Title: Tetrabromobisphenol A (10 µM) versus vehicle for 4 days in human SGBS adipocytes [1-229 of 458]

Tetrabromobisphenol A (TBBPA) is a brominated flame retardant structurally related to bisphenol A, and it has been reported to activate PPARγ. Differentiated human SGBS adipocytes were exposed to 10 µM TBBPA or DMSO vehicle for 4 days.

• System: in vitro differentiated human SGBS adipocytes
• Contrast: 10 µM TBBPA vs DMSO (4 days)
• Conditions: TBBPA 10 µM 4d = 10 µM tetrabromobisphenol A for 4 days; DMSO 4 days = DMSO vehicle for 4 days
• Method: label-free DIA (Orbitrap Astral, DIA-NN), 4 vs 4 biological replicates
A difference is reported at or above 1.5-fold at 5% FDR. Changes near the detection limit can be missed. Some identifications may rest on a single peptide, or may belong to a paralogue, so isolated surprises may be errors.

Of 8184 proteins tested, 144 were higher and 314 lower in “TBBPA 10 µM 4d” than in “DMSO 4 days”.

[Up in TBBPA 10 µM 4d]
gene_name,protein_name,fold_change,same_direction_in
CYP1B1,Cytochrome P450 1B1,4.8x,4/4
HERPUD1,Homocysteine-responsive endoplasmic reticulum-resident ubiquitin-like domain member 1 protein,4.1x,4/4
ABHD4,(Lyso)-N-acylphosphatidylethanolamine lipase,4.1x,4/4
C15orf61,Uncharacterized protein C15orf61,3.9x,4/4
PCK1,"Phosphoenolpyruvate carboxykinase, cytosolic [GTP]",3.8x,4/4
DCLK2,Serine/threonine-protein kinase DCLK2,3.7x,4/4
BAIAP2L1,BAR/IMD domain-containing adapter protein 2-like 1,3.4x,3/3
R3HDM4,R3H domain-containing protein 4,3.4x,4/4
FGF1,Fibroblast growth factor 1,3.2x,4/4
GYS1,"Glycogen [starch] synthase, muscle",3.1x,4/4
UNC5B,Netrin receptor UNC5B,3x,4/4
MFSD14B,Hippocampus abundant transcript-like protein 1,2.9x,4/4
ERN1,Serine/threonine-protein kinase/endoribonuclease IRE1,2.9x,4/4
NDUFA4L2,NADH dehydrogenase [ubiquinone] 1 alpha subcomplex subunit 4-like 2,2.8x,4/4
PNPLA2,Patatin-like phospholipase domain-containing protein 2,2.7x,4/4
EFEMP1,EGF-containing fibulin-like extracellular matrix protein 1,2.7x,4/4
GTPBP2,GTP-binding protein 2,2.7x,4/4
SESN2,Sestrin-2,2.6x,4/4
SLC27A3,Long-chain fatty acid transport protein 3,2.6x,4/4
TMEM35B,Transmembrane protein 35B,2.5x,4/4
AGMO,Alkylglycerol monooxygenase,2.5x,4/4
FICD,Protein adenylyltransferase FICD,2.5x,4/4
IGFBP4,Insulin-like growth factor-binding protein 4,2.4x,4/4
AKAP1,"A-kinase anchor protein 1, mitochondrial",2.4x,4/4
RGS3,Regulator of G-protein signaling 3,2.3x,4/4
GYG2,Glycogenin-2,2.3x,4/4
PDK4,"[Pyruvate dehydrogenase (acetyl-transferring)] kinase isozyme 4, mitochondrial",2.3x,4/4
ANGPTL4,Angiopoietin-related protein 4,2.3x,4/4
NXPH4,Neurexophilin-4,2.3x,4/4
ELOF1,Transcription elongation factor 1 homolog,2.3x,4/4
TMEM242,Transmembrane protein 242,2.2x,4/4
HSPA13,Heat shock 70 kDa protein 13,2.2x,4/4
PPP1R3D,Protein phosphatase 1 regulatory subunit 3D,2.2x,4/4
GPCPD1,Glycerophosphocholine phosphodiesterase GPCPD1,2.2x,4/4
TMEM127,Transmembrane protein 127,2.2x,4/4
ASNS,Asparagine synthetase [glutamine-hydrolyzing],2.1x,4/4
UQCC5,Ubiquinol-cytochrome c reductase complex assembly factor 5,2.1x,4/4
SYNE1,Nesprin-1,2.1x,4/4
MBNL2,Muscleblind-like protein 2,2.1x,4/4
DNAJC15,DnaJ homolog subfamily C member 15,2.1x,4/4
TENM4,Teneurin-4,2.1x,4/4
LOXL1,Lysyl oxidase homolog 1,2.1x,4/4
ARHGEF2,Rho guanine nucleotide exchange factor 2,2.1x,4/4
PTPRF,Receptor-type tyrosine-protein phosphatase F,2x,4/4
RILPL2,RILP-like protein 2,2x,4/4
PLP2,Proteolipid protein 2,2x,4/4
INSR,Insulin receptor,2x,4/4
PKP2,Plakophilin-2,1.9x,4/4
DUSP6,Dual specificity protein phosphatase 6,1.9x,4/4
NAMPT,Nicotinamide phosphoribosyltransferase,1.9x,4/4
DMAC2,Distal membrane-arm assembly complex protein 2,1.9x,4/4
TSPAN3,Tetraspanin-3,1.9x,4/4
RAB20,Ras-related protein Rab-20,1.9x,4/4
USP11,Ubiquitin carboxyl-terminal hydrolase 11,1.9x,4/4
YRDC,Threonylcarbamoyl-AMP synthase,1.9x,4/4
LSM7,U6 snRNA-associated Sm-like protein LSm7,1.9x,4/4
STBD1,Starch-binding domain-containing protein 1,1.9x,4/4
DHX40,Probable ATP-dependent RNA helicase DHX40,1.9x,4/4
TSPAN15,Tetraspanin-15,1.8x,4/4
CALCOCO1,Calcium-binding and coiled-coil domain-containing protein 1,1.8x,4/4
BUD31,Protein BUD31 homolog,1.8x,4/4
LAPTM4A,Lysosomal-associated transmembrane protein 4A,1.8x,4/4
RAB43,Ras-related protein Rab-43,1.8x,4/4
TUBE1,Tubulin epsilon chain,1.8x,4/4
TCEA1,Transcription elongation factor A protein 1,1.8x,4/4
ATP10A,Phospholipid-transporting ATPase VA,1.8x,4/4
OGFOD1,Prolyl 3-hydroxylase OGFOD1,1.8x,4/4
CEBPA,CCAAT/enhancer-binding protein alpha,1.8x,4/4
THBS1,Thrombospondin-1,1.8x,4/4
GFPT1,Glutamine--fructose-6-phosphate aminotransferase [isomerizing] 1,1.8x,4/4
PLEKHB2,Pleckstrin homology domain-containing family B member 2,1.8x,4/4
SERINC5,Serine incorporator 5,1.8x,4/4
SERPINB2,Plasminogen activator inhibitor 2,1.8x,4/4
NFIB,Nuclear factor 1 B-type,1.8x,4/4
ST3GAL1,"CMP-N-acetylneuraminate-beta-galactosamide-alpha-2,3-sialyltransferase 1",1.8x,4/4
THYN1,Thymocyte nuclear protein 1,1.8x,4/4
PTPMT1,Phosphatidylglycerophosphatase and protein-tyrosine phosphatase 1,1.8x,4/4
ADAMTS15,A disintegrin and metalloproteinase with thrombospondin motifs 15,1.8x,4/4
TMEM47,Transmembrane protein 47,1.8x,4/4
ZFPL1,Zinc finger protein-like 1,1.8x,4/4
SEC23B,Protein transport protein Sec23B,1.8x,4/4
EBAG9,Receptor-binding cancer antigen expressed on SiSo cells,1.7x,4/4
CPEB4,Cytoplasmic polyadenylation element-binding protein 4,1.7x,4/4
TRIM11,E3 ubiquitin-protein ligase TRIM11,1.7x,4/4
WNT5A,Protein Wnt-5a,1.7x,4/4
ATP5MF,"ATP synthase F(0) complex subunit f, mitochondrial",1.7x,4/4
ARHGEF6,Rho guanine nucleotide exchange factor 6,1.7x,4/4
FAM13A,Protein FAM13A,1.7x,4/4
PTER,N-acetyltaurine hydrolase,1.7x,4/4
CISD2,CDGSH iron-sulfur domain-containing protein 2,1.7x,4/4
OS9,Protein OS-9,1.7x,4/4
CHPF,Chondroitin sulfate synthase 2,1.7x,4/4
DGKQ,Diacylglycerol kinase theta,1.7x,4/4
DCUN1D4,DCN1-like protein 4,1.7x,4/4
CRIP1,Cysteine-rich protein 1,1.7x,4/4
RBM7,RNA-binding protein 7,1.7x,4/4
PIK3CA,"Phosphatidylinositol 4,5-bisphosphate 3-kinase catalytic subunit alpha isoform",1.7x,4/4
PDE1B,"Dual specificity calcium/calmodulin-dependent 3',5'-cyclic nucleotide phosphodiesterase 1B",1.7x,4/4
SH3BP4,SH3 domain-binding protein 4,1.7x,4/4
POLR2K,"DNA-directed RNA polymerases I, II, and III subunit RPABC4",1.7x,4/4

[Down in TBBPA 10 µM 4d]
gene,protein_name,fold_change,same_direction_in
FADS1,Acyl-CoA (8-3)-desaturase,11x,4/4
RHBDD2,Rhomboid domain-containing protein 2,8.2x,4/4
CYP4F22,Ultra-long-chain fatty acid omega-hydroxylase,6.9x,4/4
LPCAT3,Lysophospholipid acyltransferase 5,6.7x,4/4
ATP1A2,Sodium/potassium-transporting ATPase subunit alpha-2,6.5x,3/3
GLUL,Glutamine synthetase,5.4x,4/4
ELOVL6,Very long chain fatty acid elongase 6,5.4x,4/4
CHI3L1,Chitinase-3-like protein 1,4.9x,4/4
TMBIM6,Bax inhibitor 1,4.7x,4/4
AACS,Acetoacetyl-CoA synthetase,4.4x,4/4
MID1IP1,Mid1-interacting protein 1,4.2x,4/4
GSTA4,Glutathione S-transferase A4,3.9x,4/4
FAM219B,Protein FAM219B,3.7x,4/4
THRSP,Thyroid hormone-inducible hepatic protein,3.7x,4/4
CYRIA,CYFIP-related Rac1 interactor A,3.6x,4/4
H2AC11/H2AC18/H2AC12/…,Histone H2A type 1,3.5x,4/4
PANK3,Pantothenate kinase 3,3.5x,4/4
C3,Complement C3,3.5x,4/4
SLC2A5,"Solute carrier family 2, facilitated glucose transporter member 5",3.4x,4/4
LPIN1,Phosphatidate phosphatase LPIN1,3.4x,4/4
CLCA2,Calcium-activated chloride channel regulator 2,3.3x,3/3
COL3A1,Collagen alpha-1(III) chain,3.3x,4/4
NID2,Nidogen-2,3.3x,4/4
RASSF4,Ras association domain-containing protein 4,3.3x,4/4
SDF4,45 kDa calcium-binding protein,3.3x,4/4
PRRT4,Proline-rich transmembrane protein 4,3.3x,4/4
HK2,Hexokinase-2,3x,4/4
ABCA1,Phospholipid-transporting ATPase ABCA1,3x,4/4
FURIN,Furin,2.9x,4/4
PIGO,"GPI ethanolamine phosphate transferase 3, catalytic subunit",2.9x,4/4
STEAP1,STEAP1 protein,2.9x,3/3
MTG2,Mitochondrial ribosome-associated GTPase 2,2.8x,4/4
WLS,Protein wntless homolog,2.8x,4/4
POMT2,Protein O-mannosyl-transferase 2,2.8x,4/4
POMT1,Protein O-mannosyl-transferase 1,2.8x,4/4
FADS2,Acyl-CoA 6-desaturase,2.7x,4/4
MCM5,DNA replication licensing factor MCM5,2.7x,4/4
MAP3K5,Mitogen-activated protein kinase kinase kinase 5,2.7x,4/4
SREBF1,Sterol regulatory element-binding protein 1,2.7x,4/4
TRABD,TraB domain-containing protein,2.7x,4/4
TMEM161A,Transmembrane protein 161A,2.6x,4/4
CA12,Carbonic anhydrase 12,2.6x,4/4
MAP3K6,Mitogen-activated protein kinase kinase kinase 6,2.6x,4/4
SUMF2,Inactive C-alpha-formylglycine-generating enzyme 2,2.5x,4/4
PRELP,Prolargin,2.5x,4/4
PANK1,Pantothenate kinase 1,2.5x,4/4
FADS3,Fatty acid desaturase 3,2.5x,4/4
SIDT2,SID1 transmembrane family member 2,2.4x,4/4
PIGN,GPI ethanolamine phosphate transferase 1,2.4x,4/4
CAMP,Cathelicidin antimicrobial peptide,2.4x,3/3
RELL1,RELT-like protein 1,2.4x,4/4
ACSL6,Long-chain-fatty-acid--CoA ligase 6,2.3x,4/4
GGCX,Vitamin K-dependent gamma-carboxylase,2.3x,4/4
CDKN2C,Cyclin-dependent kinase 4 inhibitor C,2.3x,4/4
PHKG1,"Phosphorylase b kinase gamma catalytic chain, skeletal muscle/heart isoform",2.3x,4/4
MACROH2A2,Core histone macro-H2A.2,2.3x,4/4
OBSL1,Obscurin-like protein 1,2.3x,4/4
ENDOG,"Endonuclease G, mitochondrial",2.3x,4/4
XPR1,Solute carrier family 53 member 1,2.3x,4/4
RRM1,Ribonucleoside-diphosphate reductase large subunit,2.3x,4/4
DNAJC1,DnaJ homolog subfamily C member 1,2.3x,4/4
MYORG,Myogenesis-regulating glycosidase,2.2x,4/4
TASOR2,Protein TASOR 2,2.2x,3/3
C1RL,Complement C1r subcomponent-like protein,2.2x,4/4
ATP6V0D2,V-type proton ATPase subunit d 2,2.2x,3/3
TMT1B,Thiol S-methyltransferase TMT1B,2.2x,4/4
IDI1,Isopentenyl-diphosphate Delta-isomerase 1,2.2x,4/4
KIF26B,Kinesin-like protein KIF26B,2.2x,4/4
POGLUT1,Protein O-glucosyltransferase 1,2.2x,4/4
H2BC18/H2BC9/H2BC5/…,Histone H2B type 2-F,2.2x,4/4
LRPAP1,Alpha-2-macroglobulin receptor-associated protein,2.2x,4/4
MFSD14A,Hippocampus abundant transcript 1 protein,2.2x,4/4
MCM2,DNA replication licensing factor MCM2,2.2x,4/4
MCM7,DNA replication licensing factor MCM7,2.2x,2/2
LMF2,Lipase maturation factor 2,2.2x,4/4
CYP27A1,"Sterol 26-hydroxylase, mitochondrial",2.2x,4/4
SYNC,Syncoilin,2.1x,4/4
SLC1A3,Excitatory amino acid transporter 1,2.1x,4/4
PIEZO1,Piezo-type mechanosensitive ion channel component 1,2.1x,4/4
FASTKD1,"FAST kinase domain-containing protein 1, mitochondrial",2.1x,4/4
AGPAT3,1-acyl-sn-glycerol-3-phosphate acyltransferase gamma,2.1x,4/4
DDHD1,Phospholipase DDHD1,2.1x,4/4
TMEM53,Transmembrane protein 53,2.1x,4/4
LRRC8B,Volume-regulated anion channel subunit LRRC8B,2.1x,4/4
AOX1,Aldehyde oxidase,2.1x,4/4
KLF13,Krueppel-like factor 13,2.1x,4/4
RFTN1,Raftlin,2.1x,4/4
MAP2K6,Dual specificity mitogen-activated protein kinase kinase 6,2.1x,4/4
SLC5A3,Sodium/myo-inositol cotransporter,2.1x,4/4
THOC1,THO complex subunit 1,2.1x,3/3
NFASC,Neurofascin,2.1x,3/3
DMAC1,Distal membrane-arm assembly complex protein 1,2.1x,4/4
HEXIM1,Protein HEXIM1,2.1x,4/4
NDUFAF1,"Complex I intermediate-associated protein 30, mitochondrial",2.1x,4/4
AHNAK,Neuroblast differentiation-associated protein AHNAK,2.1x,4/4
MINPP1,Multiple inositol polyphosphate phosphatase 1,2.1x,4/4
OMA1,"Metalloendopeptidase OMA1, mitochondrial",2.1x,4/4
MCM3,DNA replication licensing factor MCM3,2.1x,4/4
HSPG2,Basement membrane-specific heparan sulfate proteoglycan core protein,2.1x,4/4
SLC20A1,Sodium-dependent phosphate transporter 1,2.1x,4/4

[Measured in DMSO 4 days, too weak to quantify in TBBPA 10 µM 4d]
gene_name,description,replicates_detected
CEP85,Centrosomal protein of 85 kDa,4/4
ZNF808,Zinc finger protein 808,4/4
KIAA1671,Uncharacterized protein KIAA1671,4/4
SLCO4C1,Solute carrier organic anion transporter family member 4C1,4/4
RNF26,E3 ubiquitin-protein ligase RNF26,4/4
TNFAIP1,BTB/POZ domain-containing adapter for CUL3-mediated RhoA degradation protein 2,4/4
ABCG1,ATP-binding cassette sub-family G member 1,4/4
IL1B,Interleukin-1 beta,4/4
HYPK,Huntingtin-interacting protein K,4/4
HIRA,Protein HIRA,4/4
ASIC1,Acid-sensing ion channel 1,4/4
MR1,Major histocompatibility complex class I-related protein 1,4/4
ALS2CL,ALS2 C-terminal-like protein,4/4
E2F3,Transcription factor E2F3,4/4
ANO8,Anoctamin-8,4/4
FCRLA,Fc receptor-like A,4/4
PCBP4,Poly(rC)-binding protein 4,4/4
BHLHE40,Class E basic helix-loop-helix protein 40,4/4
TRAPPC6A,Trafficking protein particle complex subunit 6A,4/4
HSP90AA2P,Heat shock protein HSP 90-alpha A2,4/4
C1QTNF1,Complement C1q tumor necrosis factor-related protein 1,4/4
ANGEL1,Protein angel homolog 1,4/4
NBEAL2,Neurobeachin-like protein 2,4/4
RSF1,Remodeling and spacing factor 1,4/4
SCD5,Stearoyl-CoA desaturase 5,4/4
IFI27L2,Interferon alpha-inducible protein 27-like protein 2,4/4
TPK1,Thiamine pyrophosphokinase 1,4/4
SAP30,Histone deacetylase complex subunit SAP30,4/4
SLC29A2,Equilibrative nucleoside transporter 2,4/4

CYP1B1, a classic aryl hydrocarbon receptor target, rises. So do the ER-stress and unfolded-protein-response proteins HERPUD1, ERN1 (IRE1), SESN2 and FICD, together with PPARγ-linked PCK1, PDK4 and ANGPTL4. Proteins of fatty acid synthesis and desaturation fall sharply, including FADS1, ELOVL6, THRSP, MID1IP1 and AACS, as do the lipid enzyme LPIN1, histone H2A and glutamine synthetase.